== bckd-1b – Transket_pyr domain-containing protein in Caenorhabditis elegans ==

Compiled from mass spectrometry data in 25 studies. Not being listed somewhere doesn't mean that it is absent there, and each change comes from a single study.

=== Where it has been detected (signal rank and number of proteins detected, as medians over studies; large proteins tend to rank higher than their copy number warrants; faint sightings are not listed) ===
intestine: #280 of 2100 (1 study)
whole organism: #600 of 4500 (5 studies, 400 to 990)
whole animal: #810 of 4700 (4 studies, 740 to 890)
whole body: #560 of 1800 (7 studies, 380 to 1500)
young adult: #1200 of 5200 (2 studies, 1100 to 1300)
whole worm: #690 of 1400 (1 study)
L4 larva: #750 of 1700 (1 study)
embryo: #950 of 1900 (1 study)
gonad: #1100 of 2500 (1 study)
adult worm: #1100 of 2100 (1 study)

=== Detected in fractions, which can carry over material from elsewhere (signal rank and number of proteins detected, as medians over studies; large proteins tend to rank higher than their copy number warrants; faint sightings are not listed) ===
whole animal, insoluble fraction: #360 of 3900 (1 study)
whole-animal lysate, soluble fraction: #540 of 4000 (1 study)
whole animal, polysomes: #580 of 2900 (1 study)

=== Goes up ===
adult day 5 vs adult day 1, in single whole adult Caenorhabditis elegans worms: 2.5× (n=11)
mobility class C vs mobility class A, in single whole aged Caenorhabditis elegans worms: 1.7× (n=10)
mobility class C vs mobility class B, in single whole aged Caenorhabditis elegans worms: 1.9× (n=10)
added Sip1 vs no added chaperone, in insoluble fraction of lysate from non-synchronized hsp-17 deletion Caenorhabditis elegans heated at 37 °C: 6.7× (n=4)

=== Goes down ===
adult day 10 vs adult day 5, in single whole adult Caenorhabditis elegans worms: 1.7× (n=10)
day 6 vs day 0, wild type, in insoluble protein aggregates from Caenorhabditis elegans: 2.1× (n=3)
added Sip1 vs no added chaperone, in soluble fraction of lysate from non-synchronized hsp-17 deletion Caenorhabditis elegans heated at 37 °C: 1.6× (n=4)

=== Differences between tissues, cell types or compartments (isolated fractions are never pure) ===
gonad vs intestine, single-worm tissue, in Caenorhabditis elegans: 12× lower (n=6)
gonad vs intestine, tissue pooled from five worms, in Caenorhabditis elegans: 17× lower (n=4)
gonad vs intestine, in Caenorhabditis elegans: 28× lower (n=3)